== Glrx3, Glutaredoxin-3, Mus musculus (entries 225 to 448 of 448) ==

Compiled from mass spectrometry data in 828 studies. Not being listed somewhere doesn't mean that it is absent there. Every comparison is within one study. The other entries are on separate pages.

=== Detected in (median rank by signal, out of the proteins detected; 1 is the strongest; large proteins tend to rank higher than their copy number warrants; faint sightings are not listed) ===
- hepatocytes: no. 1000 of 3900 (5 studies, 520 to 2900)
- liver: no. 1100 of 4600 (92 studies, middle half 860 to 1300)
- prefrontal cortex: no. 1200 of 5600 (4 studies, 760 to 1800)
- skin: no. 840 of 2600 (4 studies, 720 to 960)
- cecum: no. 1100 of 4200 (1 study)
- proximal colon: no. 1300 of 5900 (1 study)
- ileum: no. 1000 of 3800 (2 studies, 830 to 1200)
- corpus callosum: no. 1200 of 5100 (2 studies)
- osteoclasts: no. 970 of 3400 (1 study)
- hypothalamus: no. 1100 of 3900 (9 studies, middle half 700 to 1200)
- synovial fluid: no. 750 of 2000 (1 study)
- hippocampus: no. 1100 of 4300 (41 studies, middle half 980 to 1300)
- KP-1 cells: no. 1000 of 3600 (1 study)
- lung: no. 1300 of 5400 (20 studies, middle half 1100 to 1600)
- pancreatic islets: no. 1300 of 5900 (5 studies, 660 to 1900)
- thalamus: no. 1200 of 5200 (2 studies, 1000 to 1500)
- hippocampal slice culture: no. 720 of 1700 (1 study)
- neural retina: no. 1400 of 6200 (2 studies, 1200 to 1600)
- cultured hippocampal neurons: no. 1200 of 4400 (1 study)
- submandibular gland: no. 1100 of 3900 (1 study)
- spinal cord stem cell cultures: no. 1200 of 4900 (1 study)
- hippocampal CA pyramidal cell layer: no. 1100 of 3800 (1 study)
- thoracic aorta: no. 1600 of 7900 (1 study)
- cerebral cortex: no. 1200 of 4500 (15 studies, middle half 1100 to 1500)
- cortex: no. 1200 of 4200 (3 studies, 810 to 1400)
- peritoneal mast cells: no. 1300 of 4700 (1 study)
- C2C12 myoblasts: no. 760 of 1700 (1 study)
- splenic red pulp macrophages: no. 1500 of 6400 (1 study)
- Th17 cells: no. 1300 of 4600 (2 studies, 580 to 1900)
- prostate: no. 1000 of 3100 (2 studies, 890 to 1200)
- bone marrow-derived macrophages (Mus musculus with Mycobacterium avium): no. 870 of 2100 (1 study)
- sublingual gland: no. 1200 of 3900 (1 study)
- retina: no. 1300 of 4500 (11 studies, middle half 1200 to 1500)
- liver endothelial cells: no. 1200 of 4100 (1 study)
- tear fluid: no. 700 of 1300 (2 studies, 660 to 730)
- MPC3 cells: no. 980 of 2500 (1 study)
- cochlea: no. 690 of 1300 (1 study)
- kidney tubules: no. 1500 of 6100 (2 studies, 1500 to 1600)
- cerebellum: no. 1200 of 3600 (11 studies, middle half 850 to 1200)
- B cells: no. 1500 of 6000 (3 studies, 1100 to 1700)
- forebrain: no. 1300 of 4700 (2 studies, 740 to 1900)
- aortic arch: no. 810 of 1700 (1 study)
- intestinal epithelial cells: no. 1700 of 7300 (1 study)
- bone marrow neutrophils: no. 1200 of 4000 (3 studies, 830 to 1400)
- colonic mucus: no. 770 of 1500 (1 study)
- N9 microglia: no. 1600 of 6300 (1 study)
- E0771 cells: no. 1500 of 6000 (1 study)
- ear dermis: no. 880 of 2000 (1 study)
- Renca cells: no. 600 of 920 (1 study)
- reticulocytes: no. 890 of 2000 (1 study)
- colon: no. 1200 of 3300 (12 studies, middle half 990 to 1300)
- C2C12 myotubes: no. 1200 of 3700 (4 studies, 780 to 2000)
- hematopoietic stem cells: no. 800 of 1500 (3 studies, 420 to 1000)
- abscess interface (Mus musculus with Staphylococcus aureus): no. 970 of 2200 (1 study)
- glomerulus: no. 1400 of 4200 (5 studies, 840 to 3000)
- gastric epithelial cells: no. 1400 of 4400 (1 study)
- motor cortex: no. 970 of 2100 (1 study)
- cortical GFP-negative cells: no. 1400 of 3900 (2 studies, 1300 to 1400)
- blood basophils: no. 1300 of 3700 (1 study)
- CT26 cells: no. 990 of 2100 (1 study)
- spinal cord macrophages: no. 2000 of 8400 (1 study)
- back skin dermis: no. 960 of 1900 (1 study)
- olfactory bulb: no. 1300 of 3600 (3 studies, 880 to 2000)
- MH22a cells: no. 1800 of 6300 (1 study)
- ventral mesencephalon: no. 860 of 1500 (1 study)
- cerebrospinal fluid: no. 970 of 1800 (1 study)
- calvaria: no. 1500 of 4600 (1 study)
- circle of Willis: no. 1400 of 4000 (1 study)
- lineage-negative bone marrow cells: no. 1500 of 4000 (1 study)
- dentate gyrus granule cell layer: no. 1400 of 3700 (1 study)
- sperm: no. 1500 of 4200 (3 studies, 1500 to 1800)
- mixed forebrain culture: no. 1400 of 3300 (1 study)
- lung tumor-derived cells: no. 1000 of 1800 (1 study)
- colon epithelial cells: no. 1600 of 4700 (5 studies, 860 to 2300)
- kidney cortex: no. 1000 of 1800 (1 study)
- kidney abscess (Mus musculus with Staphylococcus aureus): no. 1100 of 2100 (1 study)
- dentate gyrus: no. 1500 of 3800 (2 studies, 1300 to 1700)
- medial prefrontal cortex: no. 1200 of 2400 (1 study)
- kidney (Mus musculus with Mouse kidney parvovirus): no. 1100 of 2100 (1 study)
- small intestine epithelium: no. 1600 of 4200 (2 studies, 1500 to 1800)
- bone marrow-derived dendritic cells: no. 1300 of 2900 (2 studies, 1100 to 1600)
- medial forebrain bundle: no. 960 of 1500 (1 study)
- ascites: no. 950 of 1500 (2 studies, 670 to 1200)
- aortic root: no. 1200 of 2400 (1 study)
- MIN6 cells: no. 1900 of 5600 (2 studies, 760 to 3100)
- intestinal crypts: no. 1600 of 3800 (2 studies, 420 to 2700)
- colon epithelium (Mus musculus with Citrobacter rodentium): no. 2100 of 6300 (1 study)
- Y1 cells: no. 1500 of 3400 (1 study)
- splenic CD4+ T cells: no. 1100 of 1700 (1 study)
- glomerular endothelial cells: no. 1700 of 4000 (1 study)
- mIMCD-3 cells: no. 2000 of 5100 (2 studies, 1800 to 2100)
- naive CD8+ T cells: no. 1900 of 4700 (2 studies, 1200 to 2700)
- ML-1 cells: no. 2400 of 7000 (1 study)
- dorsal root ganglion macrophages: no. 1200 of 1900 (1 study)
- colon (Mus musculus with Citrobacter rodentium): no. 2000 of 4700 (1 study)
- cecal submucosal edema: no. 1300 of 2100 (1 study)
- skeletal muscle fibers: no. 1300 of 1800 (1 study)
- monocytic MDSCs: no. 1300 of 1900 (1 study)
- urine: no. 1400 of 2000 (1 study)
- mammary xenograft tumor (Homo sapiens with Mus musculus): no. 2900 of 8100 (1 study)
- bone marrow-derived dendritic cells (Mus musculus with Murine coronavirus): no. 1600 of 2600 (1 study)
- naive CD4+ T cells: no. 2100 of 3800 (3 studies, 1100 to 2400)
- mesangial cells: no. 2100 of 3500 (1 study)
- activated CD4+ T cells: no. 2800 of 4800 (1 study)
- liver-recruited macrophages: no. 2800 of 4600 (1 study)
- kidney glomerulus: no. 5800 of 8800 (1 study)

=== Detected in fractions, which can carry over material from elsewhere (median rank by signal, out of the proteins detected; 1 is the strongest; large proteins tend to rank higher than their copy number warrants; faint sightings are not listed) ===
- mesothelial cells, cytosol: no. 280 of 4200 (1 study)
- cortical neuron neurites, neurites: no. 320 of 4500 (1 study)
- small intestinal epithelial cells, cytosol: no. 360 of 4900 (1 study)
- embryonic fibroblasts, cytoplasm: no. 230 of 2000 (1 study)
- cancer-associated fibroblasts, culture medium: no. 310 of 3400 (1 study)
- kidney, nuclear extract: no. 460 of 7200 (1 study)
- gastrocnemius muscle, soluble fraction: no. 360 of 4300 (1 study)
- C2C12 cells, cytoplasm: no. 480 of 6900 (1 study)
- MIN6 cells, culture medium: no. 230 of 1100 (1 study)
- embryonic stem cells, cytosol: no. 400 of 3300 (1 study)
- astrocytes, culture medium: no. 420 of 3400 (1 study)
- gonadal white adipocytes, culture medium: no. 620 of 6900 (1 study)
- cortical cultures, culture medium (Mus musculus with Human alphaherpesvirus 1): no. 390 of 2600 (1 study)
- liver, nuclear extract: no. 620 of 6500 (1 study)
- hippocampus, cytosol: no. 720 of 7800 (1 study)
- skeletal muscle, soluble fraction: no. 460 of 3100 (1 study)
- cortical cultures, culture medium: no. 410 of 2500 (1 study)
- lung, nuclear extract: no. 730 of 7400 (1 study)
- Tm1 cells, culture medium: no. 260 of 940 (1 study)
- bone marrow, cytoplasm: no. 740 of 7300 (1 study)
- epiblast stem cells, chromatin: no. 550 of 4000 (1 study)
- Melan-a cells, culture medium: no. 250 of 850 (1 study)
- cortical neuron soma, soma: no. 660 of 5800 (1 study)
- frontal cortex, synaptosomes: no. 490 of 3000 (1 study)
- 9091 pancreatic cancer cells, culture medium: no. 470 of 2700 (1 study)
- pancreas, soluble fraction: no. 580 of 4000 (1 study)
- cerebral cortex, cytosol: no. 870 of 8200 (1 study)
- early differentiated embryonic stem cells, chromatin: no. 620 of 4200 (1 study)
- brain endothelial cells, culture medium: no. 440 of 2000 (1 study)
- embryonic fibroblasts, culture medium: no. 470 of 2200 (2 studies, 220 to 720)
- MH-S cells, extracellular vesicles: no. 710 of 4300 (1 study)
- brain microvessels, microvascular fragments: no. 1100 of 9100 (1 study)
- liver, cytoplasm: no. 920 of 6600 (1 study)
- embryonic stem cells, chromatin: no. 710 of 3500 (3 studies, 680 to 750)
- stem cells, chromatin: no. 810 of 4300 (1 study)
- hepatic stellate cells, cytosol: no. 710 of 3100 (1 study)
- T-cell blasts, T-cell immunological synaptosomes: no. 740 of 3300 (1 study)
- liver, post-nuclear supernatant: no. 840 of 3800 (1 study)
- embryonic stem cells, nucleus: no. 1000 of 5400 (2 studies, 180 to 1800)
- bone marrow neutrophils, neutrophil extracellular traps (Mus musculus with SFTS virus): no. 900 of 4200 (1 study)
- embryonic fibroblasts, membranes: no. 850 of 3700 (1 study)
- 8661 pancreatic cancer cells, culture medium: no. 720 of 2600 (1 study)
- bone marrow neutrophils, neutrophil extracellular traps: no. 970 of 4600 (1 study)
- T-cell blasts, exosomes: no. 840 of 3500 (1 study)
- iKras PDAC cells, OOPS organic phase: no. 770 of 2800 (1 study)
- heart left ventricle, soluble fraction: no. 1100 of 5500 (1 study)
- E0771 LM2 cells, plasma membrane: no. 870 of 3300 (1 study)
- pancreatic cancer cells, culture medium: no. 830 of 2800 (1 study)
- hippocampus, synaptosomes: no. 1300 of 6400 (2 studies, 960 to 1600)
- cerebral cortex, synaptosomes: no. 1300 of 6400 (2 studies, 1000 to 1500)
- heart, membranes: no. 1100 of 4900 (1 study)
- primary myoblasts, cytoplasm: no. 1100 of 3800 (1 study)
- brain endothelial cells, extracellular vesicles: no. 1300 of 4900 (1 study)
- bone marrow, membranes: no. 1900 of 8900 (1 study)
- mesothelial cells, membranes: no. 1600 of 6000 (1 study)
- cerebral cortex, synaptoneurosomes: no. 2600 of 8600 (1 study)

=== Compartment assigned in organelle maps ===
- cytosol: E14TG2a cells, RAW264.7 cells
- actin-binding proteins: cortical neurons, primary neurons

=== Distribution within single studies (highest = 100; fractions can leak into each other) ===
- thymus 100, spleen 17, lung 11
- skeletal muscle 100, muscle-tendon junction 78, tendon 36
- BV-2 cells 100, cultured microglia 55, microglia 27
- gonadal adipose tissue 100, skeletal muscle 98, subcutaneous white adipose tissue 96, heart 80, down to lung 34
- fractions of neural stem cells: cytosol 100, whole 51, nucleus 6

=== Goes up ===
- LPS + IL-4 stimulation vs naive [primary B cells from mouse lymph nodes, activated in culture]: 1.8x (n=3)
- activated vs naive [primary B cells from mouse lymph nodes]: 2.8x (n=3)
- LPS and IL-4 (24 h) vs naive [CD19+ B cells sorted from lymph nodes of adult C57BL/6 mice]: 1.7x (n=3)
- TLR9 ligand added vs none, in Rock1 knockout B cells stimulated with anti-IgM and anti-CD40 [splenic CD23+ B cells from mice, purified and stimulated in vitro]: 1.3x (n=4)
- anti-CD40 (40 h) vs naive [B cells purified from lymph nodes of adult C57BL/6 mice]: 1.6x (n=3)
- anti-CD40 + IL-4 (40 h) vs naive [B cells purified from lymph nodes of adult C57BL/6 mice]: 1.9x (n=3)
- anti-IgM (40 h) vs naive [B cells purified from lymph nodes of adult C57BL/6 mice]: 2.2x (n=3)
- anti-IgM + anti-CD40 (40 h) vs naive [B cells purified from lymph nodes of adult C57BL/6 mice]: 2.4x (n=3); this study has 2 more such comparisons
- leukemia with heterozygous mutant IL7R vs control pro/pre-B cells [sorted CD45-intermediate B220-intermediate IgM-negative pro- and pre-B cell precursors from bone marrow of mice]: 1.5x (n=3)
- leukemia with homozygous mutant IL7R vs control pro/pre-B cells [sorted CD45-intermediate B220-intermediate IgM-negative pro- and pre-B cell precursors from bone marrow of mice]: 2x (n=3)
- sorafenib vs DMSO [C2C12 mouse myotubes]: 1.8x (n=3)
- DSS colitis day 80 vs healthy [decellularized extracellular matrix of colon from mice]: 2.9x (n=5)
- day 3 vs day 0 of reprogramming, wild-type [mouse embryonic fibroblasts and early iPSC colonies during reprogramming with Yamanaka factors]: 2.8x (n=3)
- day 3 vs day 0 of reprogramming, CYLD-deficient [mouse embryonic fibroblasts and early iPSC colonies during reprogramming with Yamanaka factors]: 1.8x (n=3)
- Bud23 knockout (Mck-Cre) vs Cre-negative littermate control [hearts of 26-day-old Bud23 fl/fl mice]: 1.5x (n=3)
- hepatocyte-specific Atg7 knockout vs control [cytoplasmic fraction of livers from 3-month-old C57BL/6 mice]: 1.7x
- low arginine vs normal arginine medium, both with GCN2iB [mouse MBEC4 brain microvascular endothelial cells]: 1.6x (n=3)
- 24 h activation with anti-CD3/CD28 vs resting, young mice [naive CD4+ T cells purified from spleens of mice]: 1.7x (n=3)
- activated (CD11a-positive) vs control (CD11a-negative) CD4+ T cells, in wild-type mice [flow-sorted splenic CD4+ T cells from Plasmodium chabaudi-infected mice at day 6 of infection]: 1.5x (n=3)
- activated (CD11a-positive) vs control (CD11a-negative) CD4+ T cells, in P2rx7 knockout mice [flow-sorted splenic CD4+ T cells from Plasmodium chabaudi-infected mice at day 6 of infection]: 1.5x (n=3)
- smooth muscle-specific LRP1 knockout vs wild type [superior mesenteric artery of 14-week-old mice]: quantified only in LRP1 knockout (n=4)

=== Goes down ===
- trametinib plus nintedanib (7 days) vs untreated [secreted proteins in concentrated culture supernatant of mouse 9091 pancreatic cancer cells]: 1.7x (n=3)
- rapamycin vs no rapamycin, both with anti-IgM + anti-CD40 + IL-4 [primary B cells from mouse lymph nodes, activated in culture]: 1.7x (n=3)
- 4 weeks vs 1 week of age [brain of C57BL/6J mice]: 1.6x (n=9)
- wild-type C. rodentium-attached cells (6 dpi) vs uninfected [EpCAM+ colonic epithelial cells sorted from distal colon of C57BL/6 mice]: 1.5x (n=3)
- CRM12 C. rodentium-attached cells (6 dpi) vs uninfected [EpCAM+ colonic epithelial cells sorted from distal colon of C57BL/6 mice]: 1.6x (n=3)
- C. rodentium-attached vs non-attached cells, wild-type infection at 6 dpi [EpCAM+ colonic epithelial cells sorted from distal colon of C57BL/6 mice]: 1.7x (n=3)
- C. rodentium-attached vs non-attached cells, CRM12 infection at 6 dpi [EpCAM+ colonic epithelial cells sorted from distal colon of C57BL/6 mice]: 1.7x (n=3)
- CYLD-deficient vs wild-type, day 3 of reprogramming [mouse embryonic fibroblasts and early iPSC colonies during reprogramming with Yamanaka factors]: 2.2x (n=3)
- CYLD-deficient vs wild-type, day 4 of reprogramming [mouse embryonic fibroblasts and early iPSC colonies during reprogramming with Yamanaka factors]: 2x (n=3)
- 4 weeks high-fat diet then 4 weeks chow vs 8 weeks regular chow [epididymal visceral white adipose tissue of mice]: 1.9x (n=5)
- COX10 knockout vs wild type [gastrocnemius muscle of adult male mice]: 1.5x (n=3)
- day 4 neutrophils vs day 0 progenitors, control cells [neutrophils differentiated from mouse Hoxb8 cells for 4 days vs mouse Hoxb8 cell-derived progenitors, before differentiation]: 1.7x (n=3)
- 32 °C vs 37 °C, both in 350 mOsm/l medium [quiescent primary lung fibroblasts from mice, grown to confluence in culture]: 1.4x (n=2)
- 4F mini-oocytes (day 21) vs in vivo fully grown oocytes [oocyte-like cells (mini-oocytes) induced in culture from mouse embryonic stem cells vs fully grown oocytes collected from ovaries of mice]: 2.5x (n=3)
- 8F mini-oocytes (day 21) vs in vivo fully grown oocytes [oocyte-like cells (mini-oocytes) induced in culture from mouse embryonic stem cells vs fully grown oocytes collected from ovaries of mice]: 2x (n=3)
- glutamatergic neuron-specific Fbxo7 knockout vs wild type [synaptic membrane fraction from striatum of mice]: 1.9x (n=3)
- Mov10l1 conditional knockout vs littermate control [testes of adult mice]: 1.8x (n=5)

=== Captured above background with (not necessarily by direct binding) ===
- anti-GR pull-down vs IgG pull-down, in wild-type cells [anti-GR ChIP pull-downs from mouse embryonic fibroblasts]: quantified only in wild-type GR (n=3)
- Morc3-3xFLAG pull-down vs untagged control pull-down [anti-FLAG pull-downs from crosslinked chromatin of mouse embryonic stem cells]: quantified only in Morc3-FLAG (n=3)
- anti-ESRRB IP vs control antibody IP, asynchronous cells [control-antibody and anti-ESRRB chromatin immunoprecipitates from crosslinked mouse E14 embryonic stem cells]: 7.3x (n=3)
- HDAC6 pull-down in wild-type vs HDAC6 knockout cells, both treated with cytochalasin D [anti-HDAC6 pull-downs from mouse fibroblast cells]: 8.3x (n=3)

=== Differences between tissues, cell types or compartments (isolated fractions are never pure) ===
- MoVes vs large EVs [extracellular vesicles from mouse 4T1 breast cancer cells]: 2.2x lower (n=3)
- brain capillary fraction vs whole brain lysate [Mus musculus]: 8.6x lower (n=4)
- cTECs vs mTECs [Mus musculus]: 1.4x higher (n=3)
- lung vs liver, ZT7 [Mus musculus nuclear extract]: 1.5x lower (n=3)
- lung vs liver, ZT10 [Mus musculus nuclear extract]: 2.6x lower (n=3)
- mesangial cells vs endothelial cells [Mus musculus]: 1.6x lower (n=5)
- nucleus vs whole cell input [mouse neural stem cells]: 9.1x lower (n=4)
- nucleus vs cytosol [mouse neural stem cells]: 18x lower (n=4)
- pDC vs cDC2 [Mus musculus]: 1.5x higher (n=4)
- tendon vs central muscle [soleus muscle of mice, dissected into parts]: 2.8x lower (n=4)
- tendon vs muscle-tendon junction [soleus muscle of mice, dissected into parts]: 2.3x lower (n=4)
- thymus vs spleen [Mus musculus]: 5x higher (n=3)

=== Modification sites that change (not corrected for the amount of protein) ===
- Y304 phosphotyrosine (Q9CQM9): Fgfr2 lacking exon 18 vs full-length Fgfr2 [mouse NMuMG mammary epithelial cells stably expressing the indicated construct]: 3.2x higher (n=3)